## Polar metabolites in liver of chow-fed male C57BL/6J mice by GC-MS

Livers from adult male C57BL/6J mice kept on standard laboratory chow were extracted with methanol, chloroform and water. The polar phase was derivatized with methoxyamine and trimethylsilyl reagent and analysed by untargeted GC-MS. These chow-fed animals serve as the baseline for a choline-deficient, high-fat diet model of steatohepatitis.

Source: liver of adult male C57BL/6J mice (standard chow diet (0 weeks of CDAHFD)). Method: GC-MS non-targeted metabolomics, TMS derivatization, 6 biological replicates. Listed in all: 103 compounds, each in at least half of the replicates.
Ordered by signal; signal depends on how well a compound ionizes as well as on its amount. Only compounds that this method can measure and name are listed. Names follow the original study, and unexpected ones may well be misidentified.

{"rank": 1, "compound": "Taurine"}
{"rank": 2, "compound": "Glycine"}
{"rank": 3, "compound": "Lactic acid"}
{"rank": 4, "compound": "Pyroglutamic acid"}
{"rank": 5, "compound": "Glucose"}
{"rank": 6, "compound": "Alanine"}
{"rank": 7, "compound": "Glutamine"}
{"rank": 8, "compound": "Glutamic acid"}
{"rank": 9, "compound": "myo-Inositol"}
{"rank": 10, "compound": "Nicotinamide"}
{"rank": 11, "compound": "Aminoadipic acid"}
{"rank": 12, "compound": "Malic acid"}
{"rank": 13, "compound": "Lysine"}
{"rank": 14, "compound": "Galactose"}
{"rank": 15, "compound": "Aspartic acid"}
{"rank": 16, "compound": "Valine"}
{"rank": 17, "compound": "Leucine"}
{"rank": 18, "compound": "Proline"}
{"rank": 19, "compound": "Oxalic acid"}
{"rank": 20, "compound": "Inosine"}
{"rank": 21, "compound": "Hypotaurine"}
{"rank": 22, "compound": "Phosphoric acid"}
{"rank": 23, "compound": "Isoleucine"}
{"rank": 24, "compound": "Palmitic acid"}
{"rank": 25, "compound": "Serine"}
{"rank": 26, "compound": "Phosphoethanolamine"}
{"rank": 27, "compound": "Stearic acid"}
{"rank": 28, "compound": "Threonine"}
{"rank": 29, "compound": "UDP"}
{"rank": 30, "compound": "Tyrosine"}
{"rank": 31, "compound": "Ascorbic acid"}
{"rank": 32, "compound": "Ethanolamine"}
{"rank": 33, "compound": "Hypoxanthine"}
{"rank": 34, "compound": "2-Aminobutyric acid"}
{"rank": 35, "compound": "Fumaric acid"}
{"rank": 36, "compound": "Ribose"}
{"rank": 37, "compound": "Phenylalanine"}
{"rank": 38, "compound": "4-Hydroxyproline"}
{"rank": 39, "compound": "beta-Alanine"}
{"rank": 40, "compound": "Myristic acid"}
{"rank": 41, "compound": "Gluconolactone"}
{"rank": 42, "compound": "Uridine"}
{"rank": 43, "compound": "Gluconic acid"}
{"rank": 44, "compound": "Isocitric acid or Citric acid"}
{"rank": 45, "compound": "Arabinose 5-phosphate"}
{"rank": 46, "compound": "2-Hydroxybutyric acid"}
{"rank": 47, "compound": "Xanthine"}
{"rank": 48, "compound": "Mannose"}
{"rank": 49, "compound": "Glutaric acid"}
{"rank": 50, "compound": "3-Aminoisobutanoic acid"}
{"rank": 51, "compound": "Glucuronic acid"}
{"rank": 52, "compound": "GABA"}
{"rank": 53, "compound": "Glycolic acid"}
{"rank": 54, "compound": "Adenine"}
{"rank": 55, "compound": "Urea"}
{"rank": 56, "compound": "IMP"}
{"rank": 57, "compound": "Adenosine"}
{"rank": 58, "compound": "Erythronic acid"}
{"rank": 59, "compound": "Xylitol"}
{"rank": 60, "compound": "N-Acetylglutamic acid"}
{"rank": 61, "compound": "Maltose"}
{"rank": 62, "compound": "Sarcosine"}
{"rank": 63, "compound": "Asparagine"}
{"rank": 64, "compound": "Ornithine"}
{"rank": 65, "compound": "Maltotriose"}
{"rank": 66, "compound": "Uracil"}
{"rank": 67, "compound": "Cysteinesulfinic acid"}
{"rank": 68, "compound": "Pyruvic acid or Oxaloacetic acid"}
{"rank": 69, "compound": "Uric acid"}
{"rank": 70, "compound": "Nonanoic acid"}
{"rank": 71, "compound": "Tagatose"}
{"rank": 72, "compound": "Elaidic acid"}
{"rank": 73, "compound": "Dihydroxyacetone"}
{"rank": 74, "compound": "Fructose 6-phosphate"}
{"rank": 75, "compound": "N-Formylglycine"}
{"rank": 76, "compound": "Maltotetraose"}
{"rank": 77, "compound": "Adipic acid"}
{"rank": 78, "compound": "4-Hydroxypyridine"}
{"rank": 79, "compound": "Lactose"}
{"rank": 80, "compound": "Xylonic acid"}
{"rank": 81, "compound": "Fructose"}
{"rank": 82, "compound": "Creatinine"}
{"rank": 83, "compound": "Lauric acid"}
{"rank": 84, "compound": "Glyceric acid"}
{"rank": 85, "compound": "N-Acetyllysine"}
{"rank": 86, "compound": "Erythritol"}
{"rank": 87, "compound": "N-Acetylglutamine"}
{"rank": 88, "compound": "Pantothenic acid"}
{"rank": 89, "compound": "Serotonin"}
{"rank": 90, "compound": "Capric acid"}
{"rank": 91, "compound": "Tryptamine"}
{"rank": 92, "compound": "Xanthosine"}
{"rank": 93, "compound": "Melibiose"}
{"rank": 94, "compound": "Homoserine"}
{"rank": 95, "compound": "Methylsuccinic acid"}
{"rank": 96, "compound": "Ribulose 5-phosphate or Xylulose 5-phosphate"}
{"rank": 97, "compound": "Sucrose"}
{"rank": 98, "compound": "N-Acetylaspartic acid"}
{"rank": 99, "compound": "5'-Methylthioadenosine"}
{"rank": 100, "compound": "Allantoin"}
{"rank": 101, "compound": "N-Acetylneuraminic acid"}
{"rank": 102, "compound": "Guanosine"}
{"rank": 103, "compound": "Phosphoenolpyruvic acid"}

Taurine, glycine and lactic acid give the strongest signals, followed by pyroglutamic acid, glucose, alanine and glutamine, which fits the free amino acid and carbohydrate pool of liver. Signal in GC-MS of silylated compounds depends on how well each compound derivatizes and fragments, so ranks across chemical classes are only approximate. Some pyroglutamic acid forms from glutamine and glutamate during sample preparation.